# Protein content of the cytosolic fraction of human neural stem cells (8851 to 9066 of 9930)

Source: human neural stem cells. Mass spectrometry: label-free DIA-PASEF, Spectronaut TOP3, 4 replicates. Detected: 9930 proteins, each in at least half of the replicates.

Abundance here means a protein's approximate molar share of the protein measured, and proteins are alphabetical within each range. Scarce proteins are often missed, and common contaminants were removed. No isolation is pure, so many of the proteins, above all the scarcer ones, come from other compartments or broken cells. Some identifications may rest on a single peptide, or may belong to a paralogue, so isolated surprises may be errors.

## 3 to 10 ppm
ABHD17A (Alpha/beta hydrolase domain-containing protein 17A): annotated in: cell membrane and endosome membrane; ABHD17C (Alpha/beta hydrolase domain-containing protein 17C): annotated in: recycling endosome membrane and cell projection; ADAMTS20 (A disintegrin and metalloproteinase with thrombospondin motifs 20): annotated in: secreted and extracellular space; ADAT2 (tRNA-specific adenosine deaminase 2); ADCK1 (AarF domain-containing protein kinase 1): annotated in: mitochondrion; AFAP1 (Actin filament-associated protein 1): annotated in: cytoplasm and cytoskeleton; ALPK1 (Alpha-protein kinase 1): annotated in: cytoplasm and cytosol; AMD1 (S-adenosylmethionine decarboxylase proenzyme); AMOT (Angiomotin): annotated in: cell junction and tight junction; ANGEL1 (Protein angel homolog 1); ANKRD10 (Ankyrin repeat domain-containing protein 10); ANKRD13D (Ankyrin repeat domain-containing protein 13D): annotated in: cell membrane and late endosome; ANOS1 (Anosmin-1): annotated in: cell membrane and secreted; APEX2 (DNA-(apurinic or apyrimidinic site) endonuclease 2): annotated in: nucleus and cytoplasm; APLP1 (Amyloid beta precursor like protein 1): annotated in: cell membrane and cytoplasm; ARHGAP22 (Rho GTPase-activating protein 22): annotated in: cytoplasm and nucleus; ARMC7 (Armadillo repeat-containing protein 7); ARSD (Arylsulfatase D): annotated in: lysosome; ATF3 (Cyclic AMP-dependent transcription factor ATF-3): annotated in: nucleus; BANP (Protein BANP): annotated in: nucleus and cytoplasm; BOLA3 (BolA-like protein 3): annotated in: mitochondrion; BTD (Biotinidase): annotated in: secreted and extracellular space; C19orf47 (Uncharacterized protein C19orf47); C1QTNF6 (Complement C1q tumor necrosis factor-related protein 6): annotated in: secreted; CAPN15 (Calpain-15); CAPRIN2 (Caprin-2): annotated in: cytoplasm and mitochondrion; CASZ1 (Zinc finger protein castor homolog 1): annotated in: nucleus.
CCDC34 (Coiled-coil domain-containing protein 34): annotated in: cell projection and cilium; CCKBR (Gastrin/cholecystokinin type B receptor): annotated in: cell membrane; CCNJ (Cyclin-J); CCT6B (T-complex protein 1 subunit zeta-2): annotated in: cytoplasm; CDKN1B (Cyclin-dependent kinase inhibitor 1B): annotated in: nucleus and cytoplasm; CELSR3 (Cadherin EGF LAG seven-pass G-type receptor 3): annotated in: cell membrane; CEP104 (Centrosomal protein of 104 kDa): annotated in: cell projection and cilium; CEP164 (Centrosomal protein of 164 kDa): annotated in: cytoplasm and cytoskeleton; CEP63 (Centrosomal protein of 63 kDa): annotated in: cytoplasm and cytoskeleton; CGRRF1 (Cell growth regulator with RING finger domain protein 1): annotated in: nucleus and endoplasmic reticulum; CKM (Creatine kinase M-type): annotated in: cytoplasm; CLK1 (Dual specificity protein kinase CLK1): annotated in: nucleus; CLK4 (Dual specificity protein kinase CLK4): annotated in: nucleus; COA6 (Cytochrome c oxidase assembly factor 6 homolog): annotated in: mitochondrion; CYP27C1 (Cytochrome P450 27C1): annotated in: mitochondrion; DENND4B (DENN domain-containing protein 4B): annotated in: Golgi; DEPDC1 (DEP domain-containing protein 1A): annotated in: nucleus; DGKE (Diacylglycerol kinase epsilon): annotated in: membrane and cytoplasm; DNAAF4 (Dynein axonemal assembly factor 4): annotated in: nucleus and cytoplasm; DNAJC25 (DnaJ homolog subfamily C member 25): annotated in: membrane; DNMT3B (DNA (cytosine-5)-methyltransferase 3B): annotated in: nucleus; DUSP9 (Dual specificity protein phosphatase 9): annotated in: cytoplasm; EEF1AKMT4 (EEF1A lysine methyltransferase 4); EFNA3 (Ephrin-A3): annotated in: cell membrane; EGFL7 (Epidermal growth factor-like protein 7): annotated in: secreted and extracellular space; ELAVL4 (ELAV-like protein 4): annotated in: cytoplasm and perikaryon; ELOVL6 (Very long chain fatty acid elongase 6): annotated in: endoplasmic reticulum.
EMILIN3 (EMILIN-3): annotated in: secreted and extracellular space; ENKD1 (Enkurin domain-containing protein 1): annotated in: cytoplasm and cytoskeleton; ENTPD5 (Nucleoside diphosphate phosphatase ENTPD5): annotated in: endoplasmic reticulum and secreted; EPHB1 (Ephrin type-B receptor 1): annotated in: cell membrane and early endosome membrane; ERCC6L2 (DNA excision repair protein ERCC-6-like 2): annotated in: nucleus and cytoplasm; EYA4 (Protein phosphatase EYA4): annotated in: cytoplasm and nucleus; FAAH (Fatty-acid amide hydrolase 1): annotated in: endomembrane system and cytoplasm; FADS3 (Fatty acid desaturase 3): annotated in: endoplasmic reticulum; FAM171B (Protein FAM171B): annotated in: cytoplasmic granule and membrane; FAM53B (Protein FAM53B): annotated in: nucleus; FANCM (Fanconi anemia group M protein): annotated in: nucleus; FEM1C (Protein fem-1 homolog C); FMN2 (Formin-2): annotated in: cytoplasm and cytoskeleton; FOXM1 (Forkhead box protein M1): annotated in: nucleus; FSIP1 (Fibrous sheath-interacting protein 1); GAS2L3 (GAS2-like protein 3): annotated in: cytoplasm and cytoskeleton; GCNT1 (Beta-1,3-galactosyl-O-glycosyl-glycoprotein beta-1,6-N-acetylglucosaminyltransferase): annotated in: Golgi; GPRASP1 (G-protein coupled receptor-associated sorting protein 1): annotated in: cytoplasm; GPRASP3 (G protein-coupled receptor associated sorting protein 3): annotated in: cytoplasm and nucleus; GRAMD1C (Protein Aster-C): annotated in: endoplasmic reticulum and cell membrane; GREM1 (Gremlin-1): annotated in: secreted; HES1 (Transcription factor HES-1): annotated in: nucleus; HYKK (Hydroxylysine kinase): annotated in: cytoplasm; IGSF1 (Immunoglobulin superfamily member 1): annotated in: membrane and secreted; ING5 (Inhibitor of growth protein 5): annotated in: nucleus and chromosome; INO80E (INO80 complex subunit E): annotated in: nucleus; IPP (Actin-binding protein IPP): annotated in: cytoplasm and cytoskeleton.
IRAK1 (Interleukin-1 receptor-associated kinase 1): annotated in: cytoplasm and nucleus; ITPRIP (Inositol 1,4,5-trisphosphate receptor-interacting protein): annotated in: cell membrane and nucleus; JAM2 (Junctional adhesion molecule B): annotated in: cell membrane and cell junction; KANK1 (KN motif and ankyrin repeat domain-containing protein 1): annotated in: cytoplasm and cell cortex; KIF18B (Kinesin-like protein KIF18B): annotated in: nucleus and cytoplasm; KLF12 (Krueppel-like factor 12): annotated in: nucleus; KLF3 (Krueppel-like factor 3): annotated in: nucleus; KLHDC8A (Kelch domain-containing protein 8A); KLHL24 (Kelch-like protein 24): annotated in: perikaryon and cell projection; KRIT1 (Krev interaction trapped protein 1): annotated in: cytoplasm and cytoskeleton; KY (Kyphoscoliosis peptidase): annotated in: cytoplasm and cytoskeleton; LARP1B (La-related protein 1B); LDB2 (LIM domain-binding protein 2): annotated in: nucleus; LMLN (Leishmanolysin-like peptidase): annotated in: cytoplasm and lipid droplet; LRRC28 (Leucine-rich repeat-containing protein 28); LRRC75A (Leucine-rich repeat-containing protein 75A); MAN1C1 (Mannosyl-oligosaccharide 1,2-alpha-mannosidase IC): annotated in: Golgi; MAP3K2 (Mitogen-activated protein kinase kinase kinase 2): annotated in: cytoplasm and nucleus; MAPKBP1 (Mitogen-activated protein kinase-binding protein 1): annotated in: cytoplasm and nucleus; MIB2 (E3 ubiquitin-protein ligase MIB2): annotated in: cytoplasm and endosome; MIDEAS (Mitotic deacetylase-associated SANT domain protein): annotated in: nucleus; MLXIP (MLX-interacting protein): annotated in: cytoplasm and nucleus; MME (Neprilysin): annotated in: cell membrane; MORN1 (MORN repeat-containing protein 1); MREG (Melanoregulin): annotated in: apical cell membrane and melanosome membrane; MTHFD2L (Bifunctional methylenetetrahydrofolate dehydrogenase/cyclohydrolase 2, mitochondrial): annotated in: mitochondrion; MTSS2 (Protein MTSS 2): annotated in: cytoplasm and cell projection.
MYO5C (Unconventional myosin-Vc); MYSM1 (Deubiquitinase MYSM1): annotated in: nucleus and cytoplasm; NAP1L3 (Nucleosome assembly protein 1-like 3): annotated in: nucleus; NAV3 (Neuron navigator 3): annotated in: nucleus; NID2 (Nidogen-2): annotated in: secreted and extracellular space; NOL3 (Nucleolar protein 3): annotated in: nucleus and nucleolus; NTM (Neurotrimin): annotated in: cell membrane; OAZ2 (Ornithine decarboxylase antizyme 2): annotated in: nucleus; OCC1 (Overexpressed in colon carcinoma 1 protein); PACSIN1 (Protein kinase C and casein kinase substrate in neurons protein 1): annotated in: cytoplasm and cell projection; PARD6A (Partitioning defective 6 homolog alpha): annotated in: cytoplasm and cell membrane; PCBD2 (Pterin-4-alpha-carbinolamine dehydratase 2); PCDHGC4 (Protocadherin gamma-C4): annotated in: cell membrane; PHF12 (PHD finger protein 12): annotated in: nucleus; PHF20L1 (PHD finger protein 20-like protein 1): annotated in: nucleus; PHLDB3 (Pleckstrin homology-like domain family B member 3); PHRF1 (PHD and RING finger domain-containing protein 1); PLEKHA3 (Pleckstrin homology domain-containing family A member 3): annotated in: Golgi; PLXNA2 (Plexin-A2): annotated in: cell membrane; PNMA8B (Paraneoplastic antigen-like protein 8B); POF1B (Protein POF1B): annotated in: cell junction and tight junction; POLH (DNA polymerase eta): annotated in: nucleus; PPARD (Peroxisome proliferator-activated receptor delta): annotated in: nucleus; PPP1R14A (Protein phosphatase 1 regulatory subunit 14A): annotated in: cytoplasm; PPP2R2B (Serine/threonine-protein phosphatase 2A 55 kDa regulatory subunit B beta isoform): annotated in: cytoplasm and cytoskeleton; PRAG1 (Inactive tyrosine-protein kinase PRAG1): annotated in: cytoplasm and cell junction; PRKG1 (cGMP-dependent protein kinase 1): annotated in: cytoplasm.
PTPRM (Receptor-type tyrosine-protein phosphatase mu): annotated in: cell membrane; PVR (Poliovirus receptor): annotated in: cell membrane and secreted; QNG1 (Queuosine 5'-phosphate N-glycosylase/hydrolase); RAB38 (Ras-related protein Rab-38): annotated in: cell membrane and melanosome; RABL2B (Rab-like protein 2B): annotated in: cytoplasm and cytoskeleton; RASGRP1 (RAS guanyl-releasing protein 1): annotated in: cytoplasm and cytosol; RASSF4 (Ras association domain-containing protein 4); RASSF7 (Ras association domain-containing protein 7): annotated in: cytoplasm and cytoskeleton; RBBP8 (DNA endonuclease RBBP8): annotated in: nucleus and chromosome; RELB (Transcription factor RelB): annotated in: nucleus and cytoplasm; RFX5 (DNA-binding protein RFX5): annotated in: nucleus; RIMBP2 (RIMS-binding protein 2): annotated in: cell membrane and synapse; RNASEL (2-5A-dependent ribonuclease): annotated in: cytoplasm and mitochondrion; RREB1 (Ras-responsive element-binding protein 1): annotated in: nucleus; RYBP (RING1 and YY1-binding protein): annotated in: nucleus and cytoplasm; SBK1 (Serine/threonine-protein kinase SBK1): annotated in: cytoplasm; SCAND1 (SCAN domain-containing protein 1): annotated in: nucleus; SCAND3 (SCAN domain-containing protein 3): annotated in: nucleus; SDCCAG8 (Serologically defined colon cancer antigen 8): annotated in: cytoplasm and cytoskeleton; SECISBP2L (Selenocysteine insertion sequence-binding protein 2-like); SEMA3C (Semaphorin-3C): annotated in: secreted; SEMA5B (Semaphorin-5B): annotated in: membrane; SERPINI1 (Neuroserpin): annotated in: secreted and cytoplasmic vesicle; SFMBT1 (Scm-like with four MBT domains protein 1): annotated in: nucleus; SFR1 (Swi5-dependent recombination DNA repair protein 1 homolog): annotated in: nucleus; SH3BP5 (SH3 domain-binding protein 5): annotated in: cytoplasmic vesicle membrane and mitochondrion; SH3PXD2A (SH3 and PX domain-containing protein 2A): annotated in: cytoplasm and cell projection.
SHANK3 (SH3 and multiple ankyrin repeat domains protein 3): annotated in: cytoplasm and postsynaptic density; SLC16A3 (Monocarboxylate transporter 4): annotated in: cell membrane and basolateral cell membrane; SLC16A7 (Monocarboxylate transporter 2): annotated in: cell membrane and basolateral cell membrane; SLC25A32 (Solute carrier family 25 member 32): annotated in: mitochondrion; SLC8A2 (Sodium/calcium exchanger 2): annotated in: cell membrane and basolateral cell membrane; ST3GAL4 (CMP-N-acetylneuraminate-beta-galactosamide-alpha-2,3-sialyltransferase 4): annotated in: Golgi and secreted; STARD13 (StAR-related lipid transfer protein 13): annotated in: cytoplasm and membrane; SZT2 (KICSTOR complex protein SZT2): annotated in: lysosome and peroxisome; TADA2A (Transcriptional adapter 2-alpha): annotated in: nucleus and chromosome; TLE2 (Transducin-like enhancer protein 2): annotated in: nucleus; TLNRD1 (Talin rod domain-containing protein 1); TMEM178A (Transmembrane protein 178A): annotated in: endoplasmic reticulum; TMEM186 (Transmembrane protein 186): annotated in: mitochondrion; TMEM39A (Transmembrane protein 39A): annotated in: endoplasmic reticulum; TMTC2 (Protein O-mannosyl-transferase TMTC2): annotated in: membrane and endoplasmic reticulum; TNFAIP2 (Tumor necrosis factor alpha-induced protein 2); TRIAP1 (TP53-regulated inhibitor of apoptosis 1): annotated in: mitochondrion; TRIM4 (E3 ubiquitin-protein ligase TRIM4): annotated in: cytoplasm; TRPM4 (Transient receptor potential cation channel subfamily M member 4): annotated in: cell membrane and endoplasmic reticulum; TSPAN4 (Tetraspanin-4): annotated in: cell membrane; TSPAN5 (Tetraspanin-5): annotated in: cell membrane; TUB (Tubby protein homolog): annotated in: cytoplasm and nucleus; UHRF2 (E3 ubiquitin-protein ligase UHRF2): annotated in: nucleus and chromosome; USP12 (Ubiquitin carboxyl-terminal hydrolase 12): annotated in: nucleus and cytoplasm; USP31 (Ubiquitin carboxyl-terminal hydrolase 31); USP36 (Ubiquitin carboxyl-terminal hydrolase 36): annotated in: nucleus and nucleolus; USPL1 (SUMO-specific isopeptidase USPL1): annotated in: nucleus and cajal body.
VPS13D (Intermembrane lipid transfer protein VPS13D); WDR53 (WD repeat-containing protein 53); WNT7B (Protein Wnt-7b): annotated in: secreted and extracellular space; ZBED6 (Zinc finger BED domain-containing protein 6): annotated in: nucleus and nucleolus; ZBTB17 (Zinc finger and BTB domain-containing protein 17): annotated in: nucleus; ZBTB22 (Zinc finger and BTB domain-containing protein 22): annotated in: nucleus; ZBTB40 (Zinc finger and BTB domain-containing protein 40): annotated in: nucleus; ZC3H10 (Zinc finger CCCH domain-containing protein 10): annotated in: nucleus; ZFYVE27 (Protrudin): annotated in: recycling endosome membrane and endoplasmic reticulum; ZIC2 (Zinc finger protein ZIC 2): annotated in: nucleus and cytoplasm; ZKSCAN4 (Zinc finger protein with KRAB and SCAN domains 4): annotated in: nucleus; ZMIZ2 (Zinc finger MIZ domain-containing protein 2): annotated in: nucleus; ZMYM6 (Zinc finger MYM-type protein 6): annotated in: nucleus; ZNF175 (Zinc finger protein 175): annotated in: cytoplasm and nucleus; ZNF184 (Zinc finger protein 184): annotated in: nucleus; ZNF217 (Zinc finger protein 217): annotated in: nucleus; ZNF234 (Zinc finger protein 234): annotated in: nucleus; ZNF264 (Zinc finger protein 264): annotated in: nucleus; ZNF317 (Zinc finger protein 317): annotated in: nucleus; ZNF397 (Zinc finger protein 397): annotated in: nucleus and cytoplasm; ZNF410 (Zinc finger protein 410): annotated in: nucleus and chromosome; ZNF444 (Zinc finger protein 444): annotated in: nucleus; ZNF589 (Zinc finger protein 589): annotated in: nucleus; ZNF592 (Zinc finger protein 592): annotated in: nucleus; ZNF697 (Zinc finger protein 697): annotated in: nucleus; ZNF775 (Zinc finger protein 775): annotated in: nucleus; ZNF837 (Zinc finger protein 837): annotated in: nucleus.